# Sus scrofa Coiled-coil domain containing 58 (CCDC58)

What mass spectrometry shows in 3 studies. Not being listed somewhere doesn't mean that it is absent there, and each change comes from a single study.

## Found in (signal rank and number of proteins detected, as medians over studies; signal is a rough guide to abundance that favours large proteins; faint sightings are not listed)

- sperm: rank 560 of 1700 (1 study)
- distal colon: rank 1400 of 3200 (1 study)
- cecum: rank 1600 of 3500 (1 study)
- granulosa cells: rank 2200 of 4300 (1 study)